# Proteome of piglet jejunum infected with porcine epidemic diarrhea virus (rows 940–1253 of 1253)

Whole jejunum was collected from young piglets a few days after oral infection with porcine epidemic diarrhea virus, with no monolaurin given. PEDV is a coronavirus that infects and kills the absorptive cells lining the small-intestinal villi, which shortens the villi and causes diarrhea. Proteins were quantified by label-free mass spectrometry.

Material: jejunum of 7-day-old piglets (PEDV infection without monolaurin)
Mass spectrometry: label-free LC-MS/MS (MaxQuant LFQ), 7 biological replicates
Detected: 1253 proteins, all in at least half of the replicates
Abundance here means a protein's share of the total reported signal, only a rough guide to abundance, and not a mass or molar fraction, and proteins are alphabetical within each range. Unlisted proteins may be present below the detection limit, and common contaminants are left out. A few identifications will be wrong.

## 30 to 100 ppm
Gene name	Protein name
A1BG	Alpha-1-B glycoprotein
ABCD3	ATP-binding cassette sub-family D member 3
ABHD14B	Putative protein-lysine deacylase ABHD14B
ACADS	Short-chain specific acyl-CoA dehydrogenase, mitochondrial
ACADSB	Short/branched chain specific acyl-CoA dehydrogenase, mitochondrial
ACSL3	long-chain-fatty-acid--CoA ligase
ACSL5	Long-chain-fatty-acid--CoA ligase
ACY1	Aminoacylase-1
AFP	Alpha-fetoprotein
AGT	Angiotensinogen
AHCYL1	Adenosylhomocysteinase like 1
ALDH16A1	Aldehyde dehydrogenase 16 family member A1
ALDH5A1	Succinate-semialdehyde dehydrogenase
AP2A2	AP-2 complex subunit alpha
APEH	Acylamino-acid-releasing enzyme
APMAP	Adipocyte plasma membrane-associated protein
APOB	Apolipoprotein B
APOH	Beta-2-glycoprotein 1
ARFGEF1	ADP ribosylation factor guanine nucleotide exchange factor 1
ARL8B	ADP ribosylation factor like GTPase 8B
ASAH1	ceramidase
ASS1	Argininosuccinate synthase
ATP5ME	ATP synthase F(0) complex subunit e, mitochondrial
ATP5MF	ATP synthase F(0) complex subunit f, mitochondrial
ATP6V1H	V-type proton ATPase subunit H
BASP1	Brain abundant membrane attached signal protein 1
BDH1	D-beta-hydroxybutyrate dehydrogenase, mitochondrial
BZW1	Basic leucine zipper and W2 domains 1
CAB39	Calcium-binding protein 39
CASK	Peripheral plasma membrane protein CASK
CASP7	Caspase-3
CHD4	Chromodomain-helicase-DNA-binding protein 4
CLCA4	Calcium-activated chloride channel regulator 1
CLTA	Clathrin light chain
COPS5	COP9 signalosome complex subunit 5
CORO7	Coronin
CSDE1	Cold shock domain-containing protein E1
CSK	Tyrosine-protein kinase
CTH	Cystathionine gamma-lyase
CTTN	Src substrate cortactin
CZIB	CXXC motif containing zinc binding protein
DBNL	Drebrin like
DCN	Decorin
DCXR	L-xylulose reductase
DDAH1	Dimethylarginine dimethylaminohydrolase 1
DDC	Aromatic-L-amino-acid decarboxylase
DDX6	RNA helicase
DERA	Deoxyribose-phosphate aldolase
DIAPH1	Diaphanous related formin 1
DRG1	Developmentally-regulated GTP-binding protein 1
DYNC1I2	Cytoplasmic dynein 1 intermediate chain 2
DYNC1LI2	Dynein light intermediate chain
ECHDC1	Ethylmalonyl-CoA decarboxylase
EIF2A	Eukaryotic translation initiation factor 2A
EIF3J	Eukaryotic translation initiation factor 3 subunit J
ELOB	Elongin-B
ENTPD5	nucleoside diphosphate phosphatase
EPB41L2	Protein 4.1
EPB41L3	Protein 4.1
EPN1	Epsin 1
EPS8L2	Epidermal growth factor receptor kinase substrate 8-like protein 2
ERAP2	Aminopeptidase
ERLIN2	Erlin
ESYT2	Extended synaptotagmin-2
EWSR1	EWS RNA binding protein 1
FAHD2A	Fumarylacetoacetase-like C-terminal domain-containing protein
FAM120A	Family with sequence similarity 120 member A
FAM98B	Family with sequence similarity 98 member B
GFM1	Elongation factor G, mitochondrial
GFUS	GDP-L-fucose synthase
GLA	Alpha-galactosidase
GLG1	Golgi apparatus protein 1
GMFB	Glia maturation factor
GMPPB	Mannose-1-phosphate guanylyltransferase catalytic subunit beta
GMPR	GMP reductase
GNPDA1	Glucosamine-6-phosphate isomerase
GNS	N-acetylglucosamine-6-sulfatase
GOLPH3	Golgi phosphoprotein 3
GPA33	Cell surface A33 antigen
GPAA1	GPI-anchor transamidase component GPAA1
GPD2	Glycerol-3-phosphate dehydrogenase, mitochondrial
GRB2	Growth factor receptor-bound protein 2
GRHPR	Glyoxylate reductase/hydroxypyruvate reductase
GSDMD	Gasdermin D
GSTK1	Glutathione S-transferase kappa
GUCY1B1	Guanylate cyclase soluble subunit beta-1
HDAC1	Histone deacetylase 1
HERC6	Putative E3 ubiquitin-protein ligase HERC6 isoform 2
HK3	Hexokinase-3
HKDC1	hexokinase
HMGB3	High mobility group protein B3
HNRNPH3	Heteroous nuclear ribonucleoprotein H3
HPCAL1	Hippocalcin-like protein 1
HSD17B11	Estradiol 17-beta-dehydrogenase 11
HSDL2	Hydroxysteroid dehydrogenase-like protein 2
I3LFU3	Uncharacterized protein
IARS1	Isoleucine--tRNA ligase, cytoplasmic
IDH3B	Isocitrate dehydrogenase [NAD] subunit, mitochondrial
INPP1	Inositol polyphosphate 1-phosphatase
IPO9	Importin 9
IRF2BP2	Interferon regulatory factor 2 binding protein 2
ITGA1	Integrin alpha-1
KIF13B	Kinesin-like protein
LAMA4	Laminin subunit alpha-4
LOC100157017	Glyoxylate reductase/hydroxypyruvate reductase
LOC100519082	Interferon-induced transmembrane protein 1
LOC100625897	Lactase/phlorizin hydrolase
LOC110255185	C-type lectin domain-containing protein
LRBA	LPS responsive beige-like anchor protein
LRRFIP1	LRR binding FLII interacting protein 1
LTF	Lactotransferrin
LYPLA1	Acyl-protein thioesterase 1
LZIC	Protein LZIC
MAOB	Amine oxidase [flavin-containing] B
MAP2K2	Dual specificity mitogen-activated protein kinase kinase 2
MAPK3	Mitogen-activated protein kinase
MAPRE1	Microtubule-associated protein RP/EB family member 1
MAT2B	Methionine adenosyltransferase 2 subunit beta
MCM4	DNA replication licensing factor MCM4
MCM5	DNA replication licensing factor MCM5
MCM6	DNA replication licensing factor MCM6
MOB1A	MOB kinase activator 1A
MPP1	55 kDa erythrocyte membrane protein
MYDGF	Myeloid derived growth factor
MYO6	Unconventional myosin-VI
NAXD	ATP-dependent (S)-NAD(P)H-hydrate dehydratase
NDUFA10	NADH dehydrogenase [ubiquinone] 1 alpha subcomplex subunit 10, mitochondrial
NDUFS3	NADH dehydrogenase [ubiquinone] iron-sulfur protein 3, mitochondrial
NID1	Nidogen 1
NRAS	GTPase NRas
NSF	Vesicle-fusing ATPase
NSFL1C	NSFL1 cofactor p47
NSUN2	tRNA (cytosine(34)-C(5))-methyltransferase
OSBP	Oxysterol-binding protein
OXSR1	Serine/threonine-protein kinase OSR1
PARP1	Poly [ADP-ribose] polymerase
PARP3	Poly [ADP-ribose] polymerase
PCYT1A	choline-phosphate cytidylyltransferase
PDCD5	Programmed cell death protein 5
PDCD6	Programmed cell death protein 6
PDE5A	Phosphodiesterase
PDLIM5	PDZ and LIM domain 5
PFDN2	Prefoldin subunit 2
PGM3	Phosphoacetylglucosamine mutase
PLG	Plasminogen
POSTN	Periostin
PPP1R12B	Protein phosphatase 1 regulatory subunit
PPP5C	Serine/threonine-protein phosphatase
PRKAR1A	cAMP-dependent protein kinase type I-alpha regulatory subunit
PRPF8	Pre-mRNA-processing-splicing factor 8
PRPH	Peripherin
PRXL2A	Peroxiredoxin-like 2A
PSMD14	26S proteasome non-ATPase regulatory subunit 14
PSMD4	26S proteasome non-ATPase regulatory subunit 4
PSMD6	26S proteasome non-ATPase regulatory subunit 6
PTPA	Serine/threonine-protein phosphatase 2A activator
PYCR1	Pyrroline-5-carboxylate reductase
PYGB	Alpha-1,4 glucan phosphorylase
RAB18	Ras-related protein Rab-18
RALA	small monomeric GTPase
RALY	RALY heteroous nuclear ribonucleoprotein
RANGAP1	Ran GTPase activating protein 1
RBM47	RNA-binding protein 47
RDH11	NADP-retinol dehydrogenase
REEP6	Receptor expression-enhancing protein 6
RELCH	RAB11-binding protein RELCH
RETSAT	All-trans-retinol 13,14-reductase
RIMOC1	RAB7A interacting MON1-CCZ1 complex subunit 1
RO60	RNA-binding protein RO60
RPL22L1	Ribosomal protein L22 like 1
RPS29	Small ribosomal subunit protein uS14
RPS6KA3	Ribosomal protein S6 kinase
RRM1	Ribonucleoside-diphosphate reductase
RTN4	Reticulon
RUVBL1	RuvB-like helicase
SACM1L	Phosphatidylinositol-3-phosphatase SAC1
SCFD1	Sec1 family domain-containing protein 1
SCPEP1	Carboxypeptidase
SEC11C	Signal peptidase complex catalytic subunit SEC11
SEC23B	Protein transport protein SEC23
SHMT2	Serine hydroxymethyltransferase
SI	Sucrase-isomaltase
SNRPD2	Small nuclear ribonucleoprotein Sm D2
SNX1	Sorting nexin-1
SNX5	Sorting nexin
SOAT2	O-acyltransferase
SOD3	Superoxide dismutase [Cu-Zn]
SPAI-2PE=1SV=1	Sodium/potassium ATPase inhibitor SPAI-2
SPCS1	Signal peptidase complex subunit 1
SPCS2	Signal peptidase complex subunit 2
SPINK1	Serine protease inhibitor Kazal-type 1
SRP72	Signal recognition particle subunit SRP72
SRSF6	Serine and arginine rich splicing factor 6
SSR1	Translocon-associated protein subunit alpha
STK4	Serine/threonine-protein kinase 4
STOM_tv1	Erythrocyte band 7 integral membrane protein isoform a
STT3B	Dolichyl-diphosphooligosaccharide--protein glycosyltransferase subunit STT3B
SYNGR2	Synaptogyrin
TFRC	Transferrin receptor protein 1
TM9SF2	Transmembrane 9 superfamily member
TMOD3	Tropomodulin 3
TMX1	Thioredoxin-related transmembrane protein 1
TOLLIP	Toll-interacting protein
TSFM	Elongation factor Ts, mitochondrial
TTLL12	Tubulin tyrosine ligase like 12
TYMS	Thymidylate synthase
UBA2	SUMO-activating enzyme subunit 2
UBAP2L	Ubiquitin associated protein 2 like
UBQLN1	Ubiquilin 1
UBR4	Ubiquitin protein ligase E3 component n-recognin 4
UCHL3	Ubiquitin carboxyl-terminal hydrolase isozyme L3
UPF1	Regulator of nonsense transcripts 1
UPP1	Uridine phosphorylase
UQCRFS1	Ubiquinol-cytochrome c reductase, Rieske iron-sulfur polypeptide 1
USP14	Ubiquitin carboxyl-terminal hydrolase
USP7	Ubiquitin carboxyl-terminal hydrolase 7
USP9X	ubiquitinyl hydrolase 1
VAPA	Vesicle-associated membrane protein-associated protein A
VPS29	Vacuolar protein sorting-associated protein 29
YKT6	YKT6 v-SNARE homolog
ZNF207	Zinc finger protein 207

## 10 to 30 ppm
Symbol	Protein
A0A286ZT61	Mucin-2
ACOT11	Acyl-coenzyme A thioesterase 11
ADD1	Alpha-adducin
AGFG1	Arf-GAP domain and FG repeat-containing protein 1
AGPAT2	1-acyl-sn-glycerol-3-phosphate acyltransferase
AIFM1	Apoptosis-inducing factor 1, mitochondrial
AP3B1	AP-3 complex subunit beta
ASL	Argininosuccinate lyase
ATL3	Atlastin GTPase 3
ATP6V0D1	V-type proton ATPase subunit
ATP6V1C1	V-type proton ATPase subunit C
ATP6V1D	V-type proton ATPase subunit D
BLVRA	Biliverdin reductase A
C4BPA	Complement component 4 binding protein alpha
C5	Complement C5
CARMIL1	Capping protein regulator and myosin 1 linker 1
CARS1	Cysteine--tRNA ligase, cytoplasmic
CD163	Scavenger receptor cysteine-rich type 1 protein M130
CISD1PE=2SV=1	CDGSH iron sulfur domain 1
CLCA1	Calcium-activated chloride channel regulator 1
CLTB	Clathrin light chain
COPS2	COP9 signalosome complex subunit 2
CPNE1	Copine-1
CYP2C42	Cytochrome P450 2C42
DAB2	DAB adaptor protein 2
DAO	D-amino-acid oxidase
DDX49	Probable ATP-dependent RNA helicase DDX49
DECR1	2,4-dienoyl-CoA reductase [(3E)-enoyl-CoA-producing], mitochondrial
DSP	Desmoplakin
ECI2	Enoyl-CoA delta isomerase 2
EIF4B	Eukaryotic translation initiation factor 4B
FAAH	Fatty-acid amide hydrolase 1
FAH	Fumarylacetoacetase
FBLN1	Fibulin-1
GAA	Lysosomal alpha-glucosidase
GLOD5	Glyoxalase domain-containing protein 5
GM2A	Ganglioside GM2 activator
GMPPA	Mannose-1-phosphate guanylyltransferase regulatory subunit alpha
GPS1	COP9 signalosome complex subunit 1
HK1	hexokinase
HMOX2	Heme oxygenase 1
HTATIP2	Protein HTATIP2
HUWE1	E3 ubiquitin-protein ligase HUWE1
IMMT	MICOS complex subunit MIC60
ITIH3	Inter-alpha-trypsin inhibitor heavy chain H3
JCHAIN	Joining chain of multimeric IgA and IgM
Jup	Junction plakoglobin
KLC1	Kinesin light chain
KPNA3	Importin subunit alpha
LAD1	Ladinin 1
LAMB1	Laminin subunit beta-1
LMOD1	Leiomodin-1
LOC110261008	17beta-estradiol 17-dehydrogenase
LRPAP1	Alpha-2-macroglobulin receptor-associated protein
LRRC47	Leucine-rich repeat-containing protein 47
MAGT1	Dolichyl-diphosphooligosaccharide--protein glycosyltransferase subunit MAGT1
MAOA	Amine oxidase [flavin-containing] A
MCAM	Cell surface glycoprotein MUC18
MESD	LRP chaperone MESD
MTA2	Metastasis associated 1 family member 2
NPG2/NPG5/NPG4/…	Protegrin-2
NPL	N-acetylneuraminate lyase
NQO2	N-ribosyldihydronicotinamide:quinone dehydrogenase 2
NUB1	NEDD8 ultimate buster 1
NUP93	Nuclear pore complex protein Nup93
OASL	2'-5'-oligoadenylate synthase-like protein isoform a
OPA1	Dynamin-like GTPase OPA1, mitochondrial
PHPT1	14 kDa phosphohistidine phosphatase
PPME1	Protein phosphatase methylesterase 1
PSPH	Phosphoserine phosphatase
RANBP2	E3 SUMO-protein ligase RanBP2
RDX	Radixin
RNASET2	Ribonuclease T2
RRAS2	RAS related 2
SEC24A	Protein transport protein Sec24A isoform 1
SERPINA1	Alpha-1-antitrypsin
SF3B2	Splicing factor 3b subunit 2
SLA-DRA1	MHC class II DR-alpha
SLC5A1	Sodium/glucose cotransporter 1
SMPDL3B	Acid sphingomyelinase-like phosphodiesterase
SNAP23	Synaptosomal-associated protein
SNRNP70	U1 small nuclear ribonucleoprotein 70 kDa
SRP9	Signal recognition particle 9
SRSF10	Serine/arginine-rich splicing factor 10
TPD52L2	TPD52 like 2
UBA3	NEDD8-activating enzyme E1 catalytic subunit
UFL1	E3 UFM1-protein ligase 1
UNC45A	Unc-45 myosin chaperone A
VPS25	Vacuolar protein-sorting-associated protein 25
XPOT	Exportin-T

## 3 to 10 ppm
Gene	Protein
ACAD8	short-chain 2-methylacyl-CoA dehydrogenase
HSPG2	Basement membrane-specific heparan sulfate proteoglycan core protein
MTERF3	Cytochrome b-c1 complex subunit 7